# Mitochondrial translation optimization protein 1 (MTO1) in Saccharomyces cerevisiae

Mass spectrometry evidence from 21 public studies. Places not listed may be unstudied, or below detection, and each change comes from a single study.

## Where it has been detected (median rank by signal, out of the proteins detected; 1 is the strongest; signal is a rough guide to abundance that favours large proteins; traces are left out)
• cultured cells — no. 2100 of 3900 (14 studies, middle half 1600 to 2500)

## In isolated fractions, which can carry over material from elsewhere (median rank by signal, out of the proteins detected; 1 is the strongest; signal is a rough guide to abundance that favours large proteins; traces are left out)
• cultured cells, mitochondria — no. 460 of 2100 (4 studies, 170 to 1100)

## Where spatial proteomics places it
• mitochondrion — yeast cells

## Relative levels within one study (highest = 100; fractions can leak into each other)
• fractions of cultured cells: 1,000 g pellet 100, 3,000 g pellet 75, 6,000 g pellet 17, 24,000 g pellet 10, down to 12,000 g pellet 5

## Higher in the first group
• oleate vs glucose as carbon source, in whole cells of Saccharomyces cerevisiae strain BY4741: 25x (n=4)

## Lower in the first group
• tunicamycin (4 h) vs untreated, in wild-type Saccharomyces cerevisiae cells grown in SCD medium: 3.3x (n=4)
• nitrogen limitation (C/N 30) vs carbon limitation, in Saccharomyces cerevisiae chemostat cultures at dilution rate 0.2 per hour: 1.5x (n=2)
• nitrogen limitation (C/N 50) vs carbon limitation, in Saccharomyces cerevisiae chemostat cultures at dilution rate 0.2 per hour: 2.1x (n=2)
• nitrogen limitation (C/N 115) vs carbon limitation, in Saccharomyces cerevisiae chemostat cultures at dilution rate 0.2 per hour: 2.7x (n=2)
• 10 h vs 0 h in sporulation medium, in diploid SK1 budding yeast cells: 1.6x (n=3)
• rrp6 deletion vs wild type, both naive, in Saccharomyces cerevisiae BY4741 rrp6 deletion cells vs Saccharomyces cerevisiae BY4741 wild-type cells: 1.7x (n=4)
• desiccated and rehydrated soluble fraction vs total lysate, in clarified lysate of Saccharomyces cerevisiae BY4742 cells from log-phase culture: 1.5x (n=3)
• 8 mM DTT (2 h) vs untreated, in whole-cell homogenate of Saccharomyces cerevisiae (strain SSY122) cells grown in SCD medium: 1.8x (n=3)
• 37 °C vs 23 °C in wild type, in mitochondria isolated from Saccharomyces cerevisiae YPH499 cells: 2.3x (n=4)